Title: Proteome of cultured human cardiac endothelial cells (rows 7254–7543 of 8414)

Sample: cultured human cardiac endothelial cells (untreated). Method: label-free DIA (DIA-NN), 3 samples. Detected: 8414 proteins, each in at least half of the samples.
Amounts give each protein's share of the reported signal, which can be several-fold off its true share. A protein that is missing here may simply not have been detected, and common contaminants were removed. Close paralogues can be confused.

  SETD1B (Histone-lysine N-methyltransferase SETD1B) [Q9UPS6] — 2.8 ppm
  RECQL5 (ATP-dependent DNA helicase Q5) [O94762] — 2.8 ppm
  CYB5R4 (Cytochrome b5 reductase 4) [Q7L1T6] — 2.8 ppm
  SUPT20H (Transcription factor SPT20 homolog) [Q8NEM7] — 2.8 ppm
  ZNF316 (Zinc finger protein 316) [A6NFI3] — 2.8 ppm
  HERPUD2 (Homocysteine-responsive endoplasmic reticulum-resident ubiquitin-like domain member 2 protein) [Q9BSE4] — 2.8 ppm
  TAPT1 (Transmembrane anterior posterior transformation protein 1 homolog) [Q6NXT6] — 2.8 ppm
  TDRP (Testis development-related protein) [Q86YL5] — 2.8 ppm
  HAUS3 (HAUS augmin-like complex subunit 3) [Q68CZ6] — 2.8 ppm
  OGFRL1 (Opioid growth factor receptor-like protein 1) [Q5TC84] — 2.8 ppm
  DEF8 (Differentially expressed in FDCP 8 homolog) [Q6ZN54] — 2.8 ppm
  MEX3A (RNA-binding protein MEX3A) [A1L020] — 2.8 ppm
  NUDT11 (Diphosphoinositol polyphosphate phosphohydrolase 3-beta) [Q96G61] — 2.8 ppm, detected in 2 of 3
  SLC19A1 (Reduced folate transporter) [P41440] — 2.8 ppm
  MAP2K5 (Dual specificity mitogen-activated protein kinase kinase 5) [Q13163] — 2.8 ppm
  SAC3D1 (SAC3 domain-containing protein 1) [A6NKF1] — 2.8 ppm
  TIMMDC1 (Complex I assembly factor TIMMDC1, mitochondrial) [Q9NPL8] — 2.8 ppm
  PEG10 (Retrotransposon-derived protein PEG10) [Q86TG7] — 2.8 ppm
  MIGA2 (Mitoguardin 2) [Q7L4E1] — 2.8 ppm
  TIMM17A (Mitochondrial import inner membrane translocase subunit Tim17-A) [Q99595] — 2.8 ppm
  PRTFDC1 (Phosphoribosyltransferase domain-containing protein 1) [Q9NRG1] — 2.8 ppm, detected in 2 of 3
  CRACD (Capping protein-inhibiting regulator of actin dynamics) [Q6ZU35] — 2.8 ppm
  NOX4 (NADPH oxidase 4) [Q9NPH5] — 2.8 ppm
  TSTD2 (Thiosulfate sulfurtransferase/rhodanese-like domain-containing protein 2) [Q5T7W7] — 2.8 ppm
  SLC39A3 (Zinc transporter ZIP3) [Q9BRY0] — 2.8 ppm
  ENTR1 (Endosome-associated-trafficking regulator 1) [Q96C92] — 2.8 ppm
  APEX2 (DNA-(apurinic or apyrimidinic site) endonuclease 2) [Q9UBZ4] — 2.8 ppm
  ZNF521 (Zinc finger protein 521) [Q96K83] — 2.8 ppm
  KDELR2 (ER lumen protein-retaining receptor 2) [P33947] — 2.7 ppm
  CEND1 (Cell cycle exit and neuronal differentiation protein 1) [Q8N111] — 2.7 ppm
  SEPSECS (O-phosphoseryl-tRNA(Sec) selenium transferase) [Q9HD40] — 2.7 ppm
  GABARAP/GABARAPL2/GABARAPL1 (Gamma-aminobutyric acid receptor-associated protein) [O95166] — 2.7 ppm, detected in 2 of 3
  KLHL7 (Kelch-like protein 7) [Q8IXQ5] — 2.7 ppm
  NDUFAF6 (NADH dehydrogenase (ubiquinone) complex I, assembly factor 6) [Q330K2] — 2.7 ppm
  USP36 (Ubiquitin carboxyl-terminal hydrolase 36) [Q9P275] — 2.7 ppm
  PHLDA3 (Pleckstrin homology-like domain family A member 3) [Q9Y5J5] — 2.7 ppm
  PSEN2 (Presenilin-2) [P49810] — 2.7 ppm
  FRMD4B (FERM domain-containing protein 4B) [Q9Y2L6] — 2.7 ppm
  PDE7B (3',5'-cyclic-AMP phosphodiesterase 7B) [Q9NP56] — 2.7 ppm
  TCP11L2 (T-complex protein 11-like protein 2) [Q8N4U5] — 2.7 ppm
  SORBS1 (Sorbin and SH3 domain-containing protein 1) [Q9BX66] — 2.7 ppm
  TEAD1 (Transcriptional enhancer factor TEF-1) [P28347] — 2.7 ppm
  SFXN5 (Sideroflexin-5) [Q8TD22] — 2.7 ppm
  RSBN1 (Lysine-specific demethylase 9) [Q5VWQ0] — 2.7 ppm
  ADCY4 (Adenylate cyclase type 4) [Q8NFM4] — 2.7 ppm
  ANKRD1 (Ankyrin repeat domain-containing protein 1) [Q15327] — 2.7 ppm, detected in 2 of 3
  ARHGAP32 (Rho GTPase-activating protein 32) [A7KAX9] — 2.7 ppm, detected in 2 of 3
  ATXN1 (Ataxin-1) [P54253] — 2.7 ppm
  EDEM1 (ER degradation-enhancing alpha-mannosidase-like protein 1) [Q92611] — 2.7 ppm
  METTL2A (tRNA N(3)-cytidine methyltransferase METTL2A) [Q96IZ6] — 2.7 ppm
  ZNF280C (Zinc finger protein 280C) [Q8ND82] — 2.7 ppm
  ECHDC3 (Enoyl-CoA hydratase domain-containing protein 3, mitochondrial) [Q96DC8] — 2.7 ppm, detected in 2 of 3
  REPIN1 (DNA-binding protein REPIN1) [Q9BWE0] — 2.7 ppm
  NEK1 (Serine/threonine-protein kinase Nek1) [Q96PY6] — 2.7 ppm
  PLK1 (Serine/threonine-protein kinase PLK1) [P53350] — 2.7 ppm
  METTL21A (Protein N-lysine methyltransferase METTL21A) [Q8WXB1] — 2.7 ppm
  KIF16B (Kinesin-like protein KIF16B) [Q96L93] — 2.7 ppm
  FGFR1OP2 (FGFR1 oncogene partner 2) [Q9NVK5] — 2.7 ppm
  TCEA2 (Transcription elongation factor A protein 2) [Q15560] — 2.7 ppm
  OSGEPL1 (tRNA N6-adenosine threonylcarbamoyltransferase, mitochondrial) [Q9H4B0] — 2.7 ppm
  TPRA1 (Transmembrane protein adipocyte-associated 1) [Q86W33] — 2.7 ppm, detected in 2 of 3
  JMJD1C (Probable JmjC domain-containing histone demethylation protein 2C) [Q15652] — 2.7 ppm
  SLU7 (Pre-mRNA-splicing factor SLU7) [O95391] — 2.7 ppm
  GINM1 (Glycoprotein integral membrane protein 1) [Q9NU53] — 2.7 ppm
  RUNDC1 (RUN domain-containing protein 1) [Q96C34] — 2.7 ppm
  SH3BP2 (SH3 domain-binding protein 2) [P78314] — 2.7 ppm
  GINS1 (DNA replication complex GINS protein PSF1) [Q14691] — 2.7 ppm
  STK32C (Serine/threonine-protein kinase 32C) [Q86UX6] — 2.7 ppm
  COQ5 (2-methoxy-6-polyprenyl-1,4-benzoquinol methylase, mitochondrial) [Q5HYK3] — 2.7 ppm
  CKB (Creatine kinase B-type) [P12277] — 2.7 ppm
  TMEM135 (Transmembrane protein 135) [Q86UB9] — 2.7 ppm
  SFT2D2 (Vesicle transport protein SFT2B) [O95562] — 2.7 ppm
  JMJD7 (Bifunctional peptidase and (3S)-lysyl hydroxylase JMJD7) [P0C870] — 2.7 ppm
  UBXN2A (UBX domain-containing protein 2A) [P68543] — 2.7 ppm
  VLDLR (Very low-density lipoprotein receptor) [P98155] — 2.7 ppm
  NSUN6 (tRNA (cytosine(72)-C(5))-methyltransferase NSUN6) [Q8TEA1] — 2.6 ppm
  SNRNP48 (U11/U12 small nuclear ribonucleoprotein 48 kDa protein) [Q6IEG0] — 2.6 ppm
  TADA2B (Transcriptional adapter 2-beta) [Q86TJ2] — 2.6 ppm
  CABIN1 (Calcineurin-binding protein cabin-1) [Q9Y6J0] — 2.6 ppm
  DNAAF9 (Dynein axonemal assembly factor 9) [Q5TEA3] — 2.6 ppm
  RNF220 (E3 ubiquitin-protein ligase RNF220) [Q5VTB9] — 2.6 ppm
  OBI1 (ORC ubiquitin ligase 1) [Q5W0B1] — 2.6 ppm
  ATG14 (Beclin 1-associated autophagy-related key regulator) [Q6ZNE5] — 2.6 ppm
  CLMN (Calmin) [Q96JQ2] — 2.6 ppm
  FBXL7 (F-box/LRR-repeat protein 7) [Q9UJT9] — 2.6 ppm
  KLHL24 (Kelch-like protein 24) [Q6TFL4] — 2.6 ppm
  POMT2 (Protein O-mannosyl-transferase 2) [Q9UKY4] — 2.6 ppm
  INO80 (Chromatin-remodeling ATPase INO80) [Q9ULG1] — 2.6 ppm
  PTCD1 (Pentatricopeptide repeat-containing protein 1, mitochondrial) [O75127] — 2.6 ppm
  CFAP410 (Cilia- and flagella-associated protein 410) [O43822] — 2.6 ppm
  CDK5RAP2 (CDK5 regulatory subunit-associated protein 2) [Q96SN8] — 2.6 ppm
  DROSHA (Ribonuclease 3) [Q9NRR4] — 2.6 ppm
  TMCC1 (Transmembrane and coiled-coil domains protein 1) [O94876] — 2.6 ppm
  PRR5L (Proline-rich protein 5-like) [Q6MZQ0] — 2.6 ppm
  DEPDC5 (GATOR1 complex protein DEPDC5) [O75140] — 2.6 ppm
  KIF21A (Kinesin-like protein KIF21A) [Q7Z4S6] — 2.6 ppm
  EZH2 (Histone-lysine N-methyltransferase EZH2) [Q15910] — 2.6 ppm
  PMS1 (PMS1 protein homolog 1) [P54277] — 2.6 ppm
  KLF3 (Krueppel-like factor 3) [P57682] — 2.6 ppm
  THAP12 (52 kDa repressor of the inhibitor of the protein kinase) [O43422] — 2.6 ppm
  USP46 (Ubiquitin carboxyl-terminal hydrolase 46) [P62068] — 2.6 ppm
  MAN1C1 (Mannosyl-oligosaccharide 1,2-alpha-mannosidase IC) [Q9NR34] — 2.6 ppm
  DUS1L (tRNA-dihydrouridine(16/17) synthase [NAD(P)(+)]-like) [Q6P1R4] — 2.6 ppm
  DXO (Decapping and exoribonuclease protein) [O77932] — 2.6 ppm
  RELB (Transcription factor RelB) [Q01201] — 2.6 ppm
  RHOBTB3 (Rho-related BTB domain-containing protein 3) [O94955] — 2.6 ppm
  PEX12 (Peroxisome assembly protein 12) [O00623] — 2.6 ppm
  ULBP3 (UL16-binding protein 3) [Q9BZM4] — 2.6 ppm
  TSPAN5 (Tetraspanin-5) [P62079] — 2.6 ppm
  JMJD4 (2-oxoglutarate and iron-dependent oxygenase JMJD4) [Q9H9V9] — 2.6 ppm, detected in 2 of 3
  CDPF1 (Cysteine-rich DPF motif domain-containing protein 1) [Q6NVV7] — 2.6 ppm
  SPATA2L (Spermatogenesis-associated protein 2-like protein) [Q8IUW3] — 2.6 ppm
  XPR1 (Solute carrier family 53 member 1) [Q9UBH6] — 2.5 ppm
  ZBTB33 (Transcriptional regulator Kaiso) [Q86T24] — 2.5 ppm
  LIN9 (Protein lin-9 homolog) [Q5TKA1] — 2.5 ppm
  VGLL4 (Transcription cofactor vestigial-like protein 4) [Q14135] — 2.5 ppm
  CDK2AP1 (Cyclin-dependent kinase 2-associated protein 1) [O14519] — 2.5 ppm
  MDFIC (MyoD family inhibitor domain-containing protein) [Q9P1T7] — 2.5 ppm
  AKAP11 (A-kinase anchor protein 11) [Q9UKA4] — 2.5 ppm
  PUSL1 (tRNA pseudouridine synthase-like 1) [Q8N0Z8] — 2.5 ppm
  SLC9A7 (Sodium/hydrogen exchanger 7) [Q96T83] — 2.5 ppm
  HDDC2 (5'-deoxynucleotidase HDDC2) [Q7Z4H3] — 2.5 ppm
  UBE2E2 (Ubiquitin-conjugating enzyme E2 E2) [Q96LR5] — 2.5 ppm
  PHF20L1 (PHD finger protein 20-like protein 1) [A8MW92] — 2.5 ppm
  CFAP36 (Cilia- and flagella-associated protein 36) [Q96G28] — 2.5 ppm
  ZDHHC12 (Palmitoyltransferase ZDHHC12) [Q96GR4] — 2.5 ppm
  KCT2 (Keratinocyte-associated transmembrane protein 2) [Q8NC54] — 2.5 ppm
  PARP16 (Protein mono-ADP-ribosyltransferase PARP16) [Q8N5Y8] — 2.5 ppm
  DVL1 (Segment polarity protein dishevelled homolog DVL-1) [O14640] — 2.5 ppm
  USF2 (Upstream stimulatory factor 2) [Q15853] — 2.5 ppm, detected in 2 of 3
  CCDC117 (Coiled-coil domain-containing protein 117) [Q8IWD4] — 2.5 ppm
  BRD7 (Bromodomain-containing protein 7) [Q9NPI1] — 2.5 ppm
  BRD9 (Bromodomain-containing protein 9) [Q9H8M2] — 2.5 ppm
  SUDS3 (Sin3 histone deacetylase corepressor complex component SDS3) [Q9H7L9] — 2.5 ppm
  DEPP1 (Protein DEPP1) [Q9NTK1] — 2.5 ppm
  EFNB3 (Ephrin-B3) [Q15768] — 2.5 ppm
  SGCB (Beta-sarcoglycan) [Q16585] — 2.5 ppm
  PROS1 (Vitamin K-dependent protein S) [P07225] — 2.5 ppm
  COL4A5 (Collagen alpha-5(IV) chain) [P29400] — 2.5 ppm
  GRK6 (G protein-coupled receptor kinase 6) [P43250] — 2.5 ppm
  CENPA (Histone H3-like centromeric protein A) [P49450] — 2.5 ppm
  SIKE1 (Suppressor of IKBKE 1) [Q9BRV8] — 2.5 ppm
  DOLPP1 (Dolichyldiphosphatase 1) [Q86YN1] — 2.5 ppm
  NUDT22 (Uridine diphosphate glucose pyrophosphatase NUDT22) [Q9BRQ3] — 2.5 ppm
  ARMC5 (Armadillo repeat-containing protein 5) [Q96C12] — 2.5 ppm
  TMEM127 (Transmembrane protein 127) [O75204] — 2.5 ppm, detected in 2 of 3
  HAPLN1 (Hyaluronan and proteoglycan link protein 1) [P10915] — 2.5 ppm, detected in 2 of 3
  GTF3C6 (General transcription factor 3C polypeptide 6) [Q969F1] — 2.5 ppm
  IGFBP3 (Insulin-like growth factor-binding protein 3) [P17936] — 2.4 ppm
  OAF (Out at first protein homolog) [Q86UD1] — 2.4 ppm, detected in 2 of 3
  KDM6A (Lysine-specific demethylase 6A) [O15550] — 2.4 ppm
  SMC1B (Structural maintenance of chromosomes protein 1B) [Q8NDV3] — 2.4 ppm
  UTP23 (rRNA-processing protein UTP23 homolog) [Q9BRU9] — 2.4 ppm
  KLHL12 (Kelch-like protein 12) [Q53G59] — 2.4 ppm
  L3MBTL2 (Lethal(3)malignant brain tumor-like protein 2) [Q969R5] — 2.4 ppm
  PXMP4 (Peroxisomal membrane protein 4) [Q9Y6I8] — 2.4 ppm
  TTC33 (Tetratricopeptide repeat protein 33) [Q6PID6] — 2.4 ppm
  NYNRIN (Protein NYNRIN) [Q9P2P1] — 2.4 ppm
  PSD3 (PH and SEC7 domain-containing protein 3) [Q9NYI0] — 2.4 ppm, detected in 2 of 3
  SP110 (Sp110 nuclear body protein) [Q9HB58] — 2.4 ppm
  CINP (Cyclin-dependent kinase 2-interacting protein) [Q9BW66] — 2.4 ppm
  HLA-F (HLA class I histocompatibility antigen, alpha chain F) [P30511] — 2.4 ppm
  HAUS2 (HAUS augmin-like complex subunit 2) [Q9NVX0] — 2.4 ppm
  TNFRSF1B (Tumor necrosis factor receptor superfamily member 1B) [P20333] — 2.4 ppm
  FBXW8 (F-box/WD repeat-containing protein 8) [Q8N3Y1] — 2.4 ppm
  TENT2 (Poly(A) RNA polymerase GLD2) [Q6PIY7] — 2.4 ppm
  VPS54 (Vacuolar protein sorting-associated protein 54) [Q9P1Q0] — 2.4 ppm, detected in 2 of 3
  IL17RA (Interleukin-17 receptor A) [Q96F46] — 2.4 ppm
  RIOX2 (Ribosomal oxygenase 2) [Q8IUF8] — 2.4 ppm
  HHEX (Hematopoietically-expressed homeobox protein HHEX) [Q03014] — 2.4 ppm
  NPRL2 (GATOR1 complex protein NPRL2) [Q8WTW4] — 2.4 ppm
  FRAS1 (Extracellular matrix organizing protein FRAS1) [Q86XX4] — 2.4 ppm
  BAIAP2L2 (BAR/IMD domain-containing adapter protein 2-like 2) [Q6UXY1] — 2.4 ppm
  PPP1R3E (Protein phosphatase 1 regulatory subunit 3E) [Q9H7J1] — 2.4 ppm
  MEX3B (RNA-binding protein MEX3B) [Q6ZN04] — 2.4 ppm
  DPH7 (Diphthine methyltransferase) [Q9BTV6] — 2.4 ppm
  ZNF362 (Zinc finger protein 362) [Q5T0B9] — 2.4 ppm
  KANSL1 (KAT8 regulatory NSL complex subunit 1) [Q7Z3B3] — 2.4 ppm
  DAPK2 (Death-associated protein kinase 2) [Q9UIK4] — 2.4 ppm
  SCAI (Protein SCAI) [Q8N9R8] — 2.4 ppm
  PAXIP1 (PAX-interacting protein 1) [Q6ZW49] — 2.4 ppm
  IFITM2 (Interferon-induced transmembrane protein 2) [Q01629] — 2.4 ppm
  CSGALNACT2 (Chondroitin sulfate N-acetylgalactosaminyltransferase 2) [Q8N6G5] — 2.3 ppm
  MED7 (Mediator of RNA polymerase II transcription subunit 7) [O43513] — 2.3 ppm
  CUL9 (Cullin-9) [Q8IWT3] — 2.3 ppm
  HMGN3 (High mobility group nucleosome-binding domain-containing protein 3) [Q15651] — 2.3 ppm, detected in 2 of 3
  FBXW2 (F-box/WD repeat-containing protein 2) [Q9UKT8] — 2.3 ppm
  DDX55 (ATP-dependent RNA helicase DDX55) [Q8NHQ9] — 2.3 ppm
  FGD6 (FYVE, RhoGEF and PH domain-containing protein 6) [Q6ZV73] — 2.3 ppm
  FAM111B (Serine protease FAM111B) [Q6SJ93] — 2.3 ppm, detected in 2 of 3
  TOP3A (DNA topoisomerase 3-alpha) [Q13472] — 2.3 ppm
  SIK2 (Serine/threonine-protein kinase SIK2) [Q9H0K1] — 2.3 ppm
  HAUS8 (HAUS augmin-like complex subunit 8) [Q9BT25] — 2.3 ppm
  HES1 (Transcription factor HES-1) [Q14469] — 2.3 ppm
  TGS1 (Trimethylguanosine synthase) [Q96RS0] — 2.3 ppm
  GABBR2 (Gamma-aminobutyric acid type B receptor subunit 2) [O75899] — 2.3 ppm
  TTF2 (Transcription termination factor 2) [Q9UNY4] — 2.3 ppm
  PHF8 (Histone lysine demethylase PHF8) [Q9UPP1] — 2.3 ppm
  PRMT6 (Protein arginine N-methyltransferase 6) [Q96LA8] — 2.3 ppm
  UNC13D (Protein unc-13 homolog D) [Q70J99] — 2.3 ppm
  PRC1 (Protein regulator of cytokinesis 1) [O43663] — 2.3 ppm, detected in 2 of 3
  SLC12A6 (Solute carrier family 12 member 6) [Q9UHW9] — 2.3 ppm
  DDX60L (Probable ATP-dependent RNA helicase DDX60-like) [Q5H9U9] — 2.3 ppm
  KANSL3 (KAT8 regulatory NSL complex subunit 3) [Q9P2N6] — 2.3 ppm
  NSD3 (Histone-lysine N-methyltransferase NSD3) [Q9BZ95] — 2.3 ppm
  NUP210 (Nuclear pore membrane glycoprotein 210) [Q8TEM1] — 2.3 ppm, detected in 2 of 3
  ZSCAN18 (Zinc finger and SCAN domain-containing protein 18) [Q8TBC5] — 2.3 ppm, detected in 2 of 3
  ASPHD2 (Aspartate beta-hydroxylase domain-containing protein 2) [Q6ICH7] — 2.3 ppm
  ZNF281 (Zinc finger protein 281) [Q9Y2X9] — 2.3 ppm
  PDE4A/PDE4B/PDE4D (3',5'-cyclic-AMP phosphodiesterase 4A) [P27815] — 2.3 ppm
  KLHL36 (Kelch-like protein 36) [Q8N4N3] — 2.3 ppm
  FBXW5 (F-box/WD repeat-containing protein 5) [Q969U6] — 2.3 ppm
  ZNRF1 (E3 ubiquitin-protein ligase ZNRF1) [Q8ND25] — 2.3 ppm
  NACC2 (Nucleus accumbens-associated protein 2) [Q96BF6] — 2.3 ppm
  PRIM2 (DNA primase large subunit) [P49643] — 2.3 ppm
  RPUSD3 (Mitochondrial mRNA pseudouridine synthase RPUSD3) [Q6P087] — 2.3 ppm
  BTBD2 (BTB/POZ domain-containing protein 2) [Q9BX70] — 2.3 ppm
  NCAPD3 (Condensin-2 complex subunit D3) [P42695] — 2.3 ppm
  IFT57 (Intraflagellar transport protein 57 homolog) [Q9NWB7] — 2.3 ppm
  SEMA3G (Semaphorin-3G) [Q9NS98] — 2.3 ppm, detected in 2 of 3
  MSL3 (MSL complex subunit 3) [Q8N5Y2] — 2.3 ppm
  CHEK1 (Serine/threonine-protein kinase Chk1) [O14757] — 2.3 ppm
  MBD4 (Methyl-CpG-binding domain protein 4) [O95243] — 2.3 ppm
  PLXNA1 (Plexin-A1) [Q9UIW2] — 2.3 ppm
  HACD4 (Very-long-chain (3R)-3-hydroxyacyl-CoA dehydratase 4) [Q5VWC8] — 2.3 ppm
  TAF1 (Transcription initiation factor TFIID subunit 1) [P21675] — 2.3 ppm
  ERICH1 (Glutamate-rich protein 1) [Q86X53] — 2.3 ppm
  BANP (Protein BANP) [Q8N9N5] — 2.3 ppm
  TRIM41 (E3 ubiquitin-protein ligase TRIM41) [Q8WV44] — 2.2 ppm
  SHB (SH2 domain-containing adapter protein B) [Q15464] — 2.2 ppm
  SCAP (Sterol regulatory element-binding protein cleavage-activating protein) [Q12770] — 2.2 ppm
  CLASRP (CLK4-associating serine/arginine rich protein) [Q8N2M8] — 2.2 ppm
  CSF1 (Macrophage colony-stimulating factor 1) [P09603] — 2.2 ppm
  KDM1B (Lysine-specific histone demethylase 2) [Q8NB78] — 2.2 ppm
  PAPOLG (Poly(A) polymerase gamma) [Q9BWT3] — 2.2 ppm
  NFKBIL1 (NF-kappa-B inhibitor-like protein 1) [Q9UBC1] — 2.2 ppm, detected in 2 of 3
  UBL3 (Ubiquitin-like protein 3) [O95164] — 2.2 ppm
  ORC1 (Origin recognition complex subunit 1) [Q13415] — 2.2 ppm
  KCTD1 (BTB/POZ domain-containing protein KCTD1) [Q719H9] — 2.2 ppm
  NEIL2 (Endonuclease 8-like 2) [Q969S2] — 2.2 ppm
  DIXDC1 (Dixin) [Q155Q3] — 2.2 ppm
  MSL1 (Male-specific lethal 1 homolog) [Q68DK7] — 2.2 ppm
  S1PR3 (Sphingosine 1-phosphate receptor 3) [Q99500] — 2.2 ppm, detected in 2 of 3
  MEX3C (RNA-binding E3 ubiquitin-protein ligase MEX3C) [Q5U5Q3] — 2.2 ppm
  OSCP1 (Protein OSCP1) [Q8WVF1] — 2.2 ppm
  ZNF511 (Zinc finger protein 511) [Q8NB15] — 2.2 ppm
  KDM8 (Bifunctional peptidase and arginyl-hydroxylase JMJD5) [Q8N371] — 2.2 ppm
  ANKRD12 (Ankyrin repeat domain-containing protein 12) [Q6UB98] — 2.2 ppm
  DGKE (Diacylglycerol kinase epsilon) [P52429] — 2.2 ppm
  MEF2A/MEF2C/MEF2D (Myocyte-specific enhancer factor 2A) [Q02078] — 2.2 ppm
  KAT6A (Histone acetyltransferase KAT6A) [Q92794] — 2.2 ppm
  GATA6 (Transcription factor GATA-6) [Q92908] — 2.2 ppm
  KLF2 (Krueppel-like factor 2) [Q9Y5W3] — 2.2 ppm, detected in 2 of 3
  WDCP (WD repeat and coiled-coil-containing protein) [Q9H6R7] — 2.2 ppm
  DHX34 (Probable ATP-dependent RNA helicase DHX34) [Q14147] — 2.2 ppm
  PDCD7 (Programmed cell death protein 7) [Q8N8D1] — 2.2 ppm
  NOCT (Nocturnin) [Q9UK39] — 2.2 ppm
  IL4I1 (L-amino-acid oxidase) [Q96RQ9] — 2.2 ppm
  BBS1 (BBSome complex member BBS1) [Q8NFJ9] — 2.2 ppm
  WDR41 (WD repeat-containing protein 41) [Q9HAD4] — 2.2 ppm
  PBX3 (Pre-B-cell leukemia transcription factor 3) [P40426] — 2.2 ppm
  TPCN2 (Two pore channel protein 2) [Q8NHX9] — 2.2 ppm
  TLE4 (Transducin-like enhancer protein 4) [Q04727] — 2.2 ppm
  NAV3 (Neuron navigator 3) [Q8IVL0] — 2.2 ppm
  PARP2 (Poly [ADP-ribose] polymerase 2) [Q9UGN5] — 2.2 ppm
  CRYAB (Alpha-crystallin B chain) [P02511] — 2.2 ppm
  ZDHHC4 (Palmitoyltransferase ZDHHC4) [Q9NPG8] — 2.2 ppm
  DNAJC25 (DnaJ homolog subfamily C member 25) [Q9H1X3] — 2.2 ppm
  ZNF644 (Zinc finger protein 644) [Q9H582] — 2.2 ppm
  CCDC149 (Coiled-coil domain-containing protein 149) [Q6ZUS6] — 2.2 ppm
  MTERF3 (Transcription termination factor 3, mitochondrial) [Q96E29] — 2.2 ppm
  RC3H2 (Roquin-2) [Q9HBD1] — 2.2 ppm
  ATRIP (ATR-interacting protein) [Q8WXE1] — 2.2 ppm
  KCTD2 (BTB/POZ domain-containing protein KCTD2) [Q14681] — 2.2 ppm
  TBC1D16 (TBC1 domain family member 16) [Q8TBP0] — 2.2 ppm
  COQ8A (Atypical kinase COQ8A, mitochondrial) [Q8NI60] — 2.2 ppm
  AURKA (Aurora kinase A) [O14965] — 2.2 ppm
  ADAM19 (Disintegrin and metalloproteinase domain-containing protein 19) [Q9H013] — 2.2 ppm
  IBTK (Inhibitor of Bruton tyrosine kinase) [Q9P2D0] — 2.2 ppm
  DYRK1B (Dual specificity tyrosine-phosphorylation-regulated kinase 1B) [Q9Y463] — 2.2 ppm
  FAM3A (Protein FAM3A) [P98173] — 2.2 ppm
  FBXL6 (F-box/LRR-repeat protein 6) [Q8N531] — 2.2 ppm
  DTNA (Dystrobrevin alpha) [Q9Y4J8] — 2.2 ppm, detected in 2 of 3
  MBLAC1 (Metallo-beta-lactamase domain-containing protein 1) [A4D2B0] — 2.2 ppm
  KIF4A (Chromosome-associated kinesin KIF4A) [O95239] — 2.2 ppm
  CLEC11A (C-type lectin domain family 11 member A) [Q9Y240] — 2.2 ppm
  SDCBP2 (Syntenin-2) [Q9H190] — 2.2 ppm
  WWP1 (NEDD4-like E3 ubiquitin-protein ligase WWP1) [Q9H0M0] — 2.2 ppm
  HIC1 (Hypermethylated in cancer 1 protein) [Q14526] — 2.2 ppm
  RFFL (E3 ubiquitin-protein ligase rififylin) [Q8WZ73] — 2.1 ppm